== Rattus norvegicus Klhdc4 (Kelch domain containing 4) [D3ZU48] ==

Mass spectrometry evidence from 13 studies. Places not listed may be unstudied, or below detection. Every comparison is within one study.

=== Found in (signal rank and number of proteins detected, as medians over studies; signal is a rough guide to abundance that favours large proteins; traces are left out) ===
- cardiomyocytes [no. 860 of 3000 (1 study)]
- heart primordium [no. 2400 of 7200 (1 study)]
- cultured neuronal cells [no. 2300 of 6300 (1 study)]
- primitive heart tube [no. 2800 of 7100 (1 study)]
- bone marrow mesenchymal stromal cells [no. 3300 of 7300 (1 study)]
- thymus [no. 2500 of 3800 (1 study)]
- frontal cortex [no. 4100 of 6700 (1 study)]
- NR8383 cells [no. 4000 of 6000 (1 study)]
- kidney tubules [no. 4100 of 5900 (1 study)]
- neurointermediate lobe of pituitary [no. 4600 of 7400 (2 studies, 4200 to 5000)]
- INS-1E cells [no. 6300 of 10000 (1 study)]

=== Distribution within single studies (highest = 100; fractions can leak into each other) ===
- fractions of INS-1E cells: cytoplasm 100, whole 27, membranes 3

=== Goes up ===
- angiotumoroids of primary rat breast tumor cells co-cultured with adipose-derived microvascular fragments in low-attachment culture vs spheroids of rat adipose-derived microvascular fragments grown in low-attachment culture; angiotumoroid (tumor cells plus microvascular fragments) vs microvascular fragment spheroid: 1.7-fold (n=4)
- membrane-enriched fraction of rat L6 myoblast cell line differentiated into myotubes; 3 days of differentiation vs undifferentiated myoblasts: 1.3-fold (n=3)
- membrane-enriched fraction of rat L6 myoblast cell line differentiated into myotubes; 7-day myotubes vs undifferentiated myoblasts: 1.4-fold (n=3)

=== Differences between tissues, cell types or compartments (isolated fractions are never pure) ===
- Rattus norvegicus INS-1E cells; cytoplasm vs total lysate: 2.8-fold higher (n=3)